LARGE2 (Xylosyl- and glucuronyltransferase LARGE2) in Homo sapiens

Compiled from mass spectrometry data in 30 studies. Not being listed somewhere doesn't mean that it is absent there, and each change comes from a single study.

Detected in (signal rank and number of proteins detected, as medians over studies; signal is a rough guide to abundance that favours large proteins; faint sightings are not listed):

pancreatic cancer cells [#760 of 4000 (1 study)]
embryoid bodies [#4200 of 9500 (1 study)]
induced pluripotent stem cells [#4500 of 8000 (8 studies, middle half 3800 to 4700)]
trophectoderm-like cells [#4900 of 8600 (1 study)]
N/TERT-1 keratinocytes [#4400 of 6900 (1 study)]
iPSC-derived cardiomyocytes [#5700 of 11000 (1 study)]
embryonic stem cells [#5100 of 8000 (2 studies, 4800 to 5400)]
U2OS cells [#5500 of 8700 (1 study)]
HCT116 cells [#5700 of 8700 (5 studies, 1400 to 7500)]

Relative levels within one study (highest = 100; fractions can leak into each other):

SK-BR-3 cells 100, LCC2 cells 48, MCF7 cells 44, HCC1954 cells 43, down to HCC1187 cells 37
T47D cells 100, SUM149PT cells 67, MDA-MB-157 cells 59, HCC1143 cells 58, down to CAL-51 cells 40
SUM185PE cells 100, HCC2157 cells 72, HCC1599 cells 70, MDA-MB-468 cells 57, down to MDA-MB-453 cells 32
induced pluripotent stem cells 100

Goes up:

iPSC 201B7 vs parental dermal fibroblasts — human induced pluripotent stem cells 201B7 vs human dermal fibroblasts HDF1388 in culture — quantified only in iPSC (n=3)
radioresistant OE33R vs parental radiosensitive OE33P — human OE33 oesophageal adenocarcinoma cells — 1.6-fold (n=4)

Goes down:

cortical organoids (IDMA medium) vs undifferentiated iPSCs — 10-week cortical organoids differentiated from human induced pluripotent stem cells vs human induced pluripotent stem cells (UCLiOO017-A-1 line) — quantified only in iPSC (n=3)
covalent PIN1 inhibitor CL41 vs DMSO — cultured human cells — 1.7-fold (n=2)
covalent PIN1 inhibitor CL71 vs DMSO — cultured human cells — 1.6-fold (n=2)
embryoid body differentiation vs undifferentiated stem cells — embryoid bodies differentiated from human H9 embryonic stem cells vs human H9 embryonic stem cells — 1.6-fold (n=3)
embryoid body differentiation vs undifferentiated stem cells — embryoid bodies differentiated from human HS980 embryonic stem cells vs human HS980 embryonic stem cells — 2.1-fold (n=3)
CB039 (24 h) vs DMSO — human HCT-116 colon cancer cells — 1.9-fold (n=4)
CB093 (24 h) vs DMSO — human HCT-116 colon cancer cells — 1.6-fold (n=4)
auxin-induced UPF1 depletion (24 h) vs DMSO — human HCT116 cells with auxin-inducible degron-tagged UPF1 — 1.9-fold (n=4)
doxycycline-induced SPG7 E409Q vs uninduced (DMSO) — human HEK cells with inducible His-tagged SPG7 — 1.6-fold (n=5)
induced hepatocytes vs iPSCs, both control — induced hepatocytes differentiated from human iPSCs in culture vs human induced pluripotent stem cells — quantified only in iPSC control (n=5)
Ngn2-induced neurons (18 days) vs hiPSCs — human hiPSC-derived Ngn2-induced neurons vs human hiPSCs — 15-fold (n=2)
day 1 vs day 0 of neuronal differentiation — H9 human embryonic stem cells differentiating into induced neurons by NGN2 induction — 2.3-fold (n=2)
day 2 vs day 0 of neuronal differentiation — H9 human embryonic stem cells differentiating into induced neurons by NGN2 induction — 11-fold (n=2)
day 4 vs day 0 of neuronal differentiation — H9 human embryonic stem cells differentiating into induced neurons by NGN2 induction — 64-fold (n=2)
day 6 vs day 0 of neuronal differentiation — H9 human embryonic stem cells differentiating into induced neurons by NGN2 induction — 100-fold (n=2); this study has 3 more such comparisons
iPSC-derived endothelial cells (day 21) vs undifferentiated iPSCs — human iPSC-derived endothelial cells vs human induced pluripotent stem cells — quantified only in iPSC (n=3)
day 17 of differentiation vs day 0 — human induced pluripotent stem cells differentiated into keratinocytes in culture — 2.4-fold (n=5)
day 3 of neuronal differentiation vs undifferentiated iPSCs — human KOLF2.1J iPSCs differentiated into neurons in culture — 8.1-fold (n=5)
day 7 of neuronal differentiation vs undifferentiated iPSCs — human KOLF2.1J iPSCs differentiated into neurons in culture — 2.6-fold (n=5)
day 14 of neuronal differentiation vs undifferentiated iPSCs — human KOLF2.1J iPSCs differentiated into neurons in culture — quantified only in day 0 (n=5)
day 28 of neuronal differentiation vs undifferentiated iPSCs — human KOLF2.1J iPSCs differentiated into neurons in culture — quantified only in day 0 (n=5)
compound T (48 h) vs DMSO — human NCI-H660 cells — quantified only in H660 DMSO (n=3)

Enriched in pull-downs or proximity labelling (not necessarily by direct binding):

MFN2 pull-down vs IgG control pull-down, in wild-type cells — anti-MFN2 immunoprecipitations from human MShef11 embryonic stem cells vs anti-IgG control immunoprecipitations from human MShef11 embryonic stem cells — 2.3-fold (n=3)

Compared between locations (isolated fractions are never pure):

HUVECs vs iPSCs — Homo sapiens — quantified only in iPSC (n=3)